## At4g33740, Myb-like protein X, Arabidopsis thaliana [Q67YL8]

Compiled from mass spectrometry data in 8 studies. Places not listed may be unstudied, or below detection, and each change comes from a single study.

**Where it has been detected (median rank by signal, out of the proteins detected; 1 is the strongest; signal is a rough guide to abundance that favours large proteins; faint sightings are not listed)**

seedling [#2000 of 5800 (3 studies, 1200 to 3800)]
whole plant [#2900 of 10000 (1 study)]
dry seed [#1900 of 2800 (1 study)]
seed [#3400 of 7800 (1 study)]

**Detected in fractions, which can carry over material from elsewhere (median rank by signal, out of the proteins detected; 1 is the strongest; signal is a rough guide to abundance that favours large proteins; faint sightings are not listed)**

seed, polysomes [#460 of 5300 (1 study)]
seed, monosomes [#670 of 6300 (1 study)]

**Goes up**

Arabidopsis thaliana Col-0 plants | nitrogen starvation vs control with nitrogen | quantified only in nitrogen starvation (n=4)
Arabidopsis thaliana plants | nitrogen starvation vs control with nitrogen, in atg8 nine-gene mutant | quantified only in atg8 N starvation (n=4)

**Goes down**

dry seeds of Arabidopsis thaliana | YFP-AFP2 overexpression vs Col-0 wild type | 2.5x (n=3)
seeds of Arabidopsis thaliana accession Col-0 | imbibed (48 h) vs after-ripened seeds, monosomal fraction | 11x (n=3)
seeds of Arabidopsis thaliana accession Col-0 | imbibed (48 h) vs freshly harvested seeds, polysomal fraction | 3.3x (n=3)
seeds of Arabidopsis thaliana accession Cvi-0 | imbibed (48 h) vs after-ripened seeds, monosomal fraction | 5.4x (n=3)
whole seedlings of Arabidopsis thaliana Col-0 grown 3 days in the dark | 24 h white light vs 0 h (etiolated) | 1.8x (n=3)
whole seedlings of Arabidopsis thaliana Col-0 grown 3 days in the dark | 48 h white light vs 0 h (etiolated) | 3x (n=3)
whole seedlings of Arabidopsis thaliana Col-0 grown 3 days in the dark | 72 h white light vs 0 h (etiolated) | 1.7x (n=3)
whole seedlings of Arabidopsis thaliana Col-0 grown 3 days in the dark | 96 h white light vs 0 h (etiolated) | 1.8x (n=3)